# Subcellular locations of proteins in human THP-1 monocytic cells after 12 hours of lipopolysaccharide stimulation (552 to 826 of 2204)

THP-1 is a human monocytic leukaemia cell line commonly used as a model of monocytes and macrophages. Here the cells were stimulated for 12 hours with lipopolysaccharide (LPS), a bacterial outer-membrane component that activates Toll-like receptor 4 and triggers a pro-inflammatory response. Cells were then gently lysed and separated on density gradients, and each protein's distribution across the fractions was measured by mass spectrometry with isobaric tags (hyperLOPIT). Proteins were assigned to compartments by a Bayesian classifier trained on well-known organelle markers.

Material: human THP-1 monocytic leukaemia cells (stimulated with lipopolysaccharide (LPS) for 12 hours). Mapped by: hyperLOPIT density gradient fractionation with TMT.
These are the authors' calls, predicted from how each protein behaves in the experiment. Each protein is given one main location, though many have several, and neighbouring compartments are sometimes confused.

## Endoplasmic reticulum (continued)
Symbol	Note
ANKLE2	
ANKRD46	
APMAP	
APOC2	UniProt gives secreted
APOE	UniProt gives secreted and extracellular space
ARL6IP5	
ARSD	UniProt gives lysosome
ASPH	
ATF6	
ATL2	
ATL3	
ATP13A1	
ATP2A2	
ATP2A3	
ATP6AP2	
AUP1	
B3GLCT	
BCAP31	
BLTP2	
BNIP1	
C19orf25	
C1orf43	
C2CD2L	
C6orf89	UniProt gives Golgi and midbody
CALR	
CANX	
CCDC134	
CCDC47	
CDIPT	
CDK5RAP3	
CEPT1	
CES1	
CES2	
CES3	
CHI3L1	
CHID1	UniProt gives secreted and lysosome
CHP1	
CISD2	
CKAP4	
CLCC1	
CLEC11A	UniProt gives cytoplasm and secreted
CLGN	
CLPTM1	
CLPTM1L	
CNIH4	
CNPY2	
CNPY3	
CNST	UniProt gives cell membrane and Golgi
COL23A1	UniProt gives cell membrane
COL6A1	UniProt gives secreted and extracellular space
COLGALT1	
COMT	UniProt gives cytoplasm and cell membrane
CPT1A	UniProt gives mitochondrion
CRELD2	
CRTAP	UniProt gives secreted and extracellular space
CST3	UniProt gives secreted
CYB5A	
CYB5B	UniProt gives mitochondrion
CYB5R3	
CYP2S1	
CYP51A1	
DAD1	
DDOST	
DDRGK1	
DEGS1	
DGKE	
DHCR24	
DHCR7	
DHRS7	
DHRS7B	
DHRS9	
DNAJB11	
DNAJB12	
DNAJB14	
DNAJC1	
DNAJC10	
DNAJC14	
DNAJC16	
DNAJC3	
DPAGT1	
DPM1	
DPM3	
ECM1	UniProt gives secreted and extracellular space
EDEM1	
EDEM3	
EGFL7	UniProt gives secreted and extracellular space
EI24	
EMC1	
EMC10	
EMC2	
EMC3	
EMC7	
EMC8	
EMILIN2	UniProt gives secreted and extracellular space
EOGT	
EPHX1	
ERAP1	
ERGIC2	
ERGIC3	
ERLEC1	
ERLIN1	
ERLIN2	
ERMP1	
ERO1A	
ERP29	
ERP44	
FADS1	
FADS2	
FAF2	
FDFT1	
FKBP2	
FKBP7	
FNDC3A	UniProt gives Golgi
FNDC3B	
GAS6	UniProt gives secreted
GDE1	UniProt gives cell membrane and cytoplasmic vesicle membrane
GGCX	
GHDC	
GIMAP1	
GNPTG	UniProt gives secreted and Golgi
GPAA1	
GPAT4	
GRAMD1A	
H6PD	
HACD3	
HERPUD1	
HMGCR	
HMOX1	
HMOX2	
HSD17B11	
HSD17B12	
HSP90B1	
HSPA13	
HSPA5	
HTATIP2	UniProt gives cytoplasm
HYOU1	
IGFLR1	UniProt gives cell membrane
IKBIP	
IRAG2	
ITGB2	UniProt gives cell membrane and membrane raft
ITPR3	
ITPRID2	UniProt gives cytoplasm
ITPRIP	UniProt gives cell membrane and nucleus
JAGN1	
KDSR	
KIAA2013	
LAMC1	UniProt gives secreted and extracellular space
LBR	
LCLAT1	
LMAN1	
LMAN2	
LMF2	
LNPK	
LPCAT1	
LPCAT2	
LPCAT4	
LPGAT1	
LRPAP1	
LRRC59	
LRRC8A	UniProt gives cell membrane and lysosome
LRRC8C	
LRRC8D	
LSG1	
LSS	
MACO1	
MAGT1	
MAN1B1	
MANF	
MBOAT7	
MESD	
MGST1	
MIA3	
MICAL2	UniProt gives nucleus and cytoplasm
MLEC	
MOGS	
MTDH	
MYDGF	
NAT14	
NCLN	
NDC1	UniProt gives nucleus and nuclear pore complex
NENF	
NFXL1	
NOTCH2	UniProt gives cell membrane and nucleus
NPTX1	
NSDHL	
NUCB1	UniProt gives Golgi and cytoplasm
NUCB2	
NUS1	
OAS1	
OSBPL5	
OSBPL8	
OTULINL	
P3H1	
P4HB	
PBXIP1	UniProt gives cytoplasm and cytoskeleton
PCYOX1	UniProt gives lysosome
PCYOX1L	UniProt gives secreted
PDE3B	
PDIA3	
PDIA4	
PDIA5	
PDIA6	
PDZD8	
PGRMC1	
PGRMC2	
PIGB	
PIGK	
PIGS	
PIGT	
PKD2	
PLOD1	
PLOD3	
PNPLA6	
POFUT1	
POFUT2	
POGLUT1	
POGLUT3	
PON2	
POR	
PPIB	
PRDX4	
PREB	
PRKCSH	
PROS1	UniProt gives secreted
PRSS12	UniProt gives secreted
PTDSS1	
PTGS1	
PTPN1	
PTRH2	UniProt gives mitochondrion
RAB10	
RAB14	UniProt gives recycling endosome and early endosome membrane
RAB18	
RAB1B	UniProt gives cytoplasm and membrane
RAB27A	
RAB29	UniProt gives cell membrane and cytoplasm
RAB2A	
RAB2B	
RAB31	UniProt gives Golgi and early endosome
RAB32	UniProt gives mitochondrion and cytoplasmic vesicle
RAB33A	UniProt gives cell membrane
RAB3D	UniProt gives cell membrane
RAB4B	UniProt gives cell membrane and early endosome membrane
RAB5A	UniProt gives cell membrane and early endosome membrane
RAB5B	UniProt gives cell membrane and early endosome membrane
RAB5IF	
RAB7A	UniProt gives cytoplasmic vesicle and phagosome membrane
RAB8A	UniProt gives cell membrane and Golgi
RABL3	
RCN1	
RCN2	
RDH11	
RDH14	
REEP5	
REEP6	
RPN1	
RTN2	
RUSF1	
SACM1L	
SARAF	
SCAP	
SCD	
SDF2	UniProt gives secreted
SDF2L1	
SDF4	UniProt gives Golgi and cytoplasm
SEC22B	
SEC61A1	
SEC61B	
SEC62	
SEC63	
SEL1L	
SELENOK	
SELENON	
SERPINH1	
SIL1	
SLC27A1	UniProt gives cell membrane and endomembrane system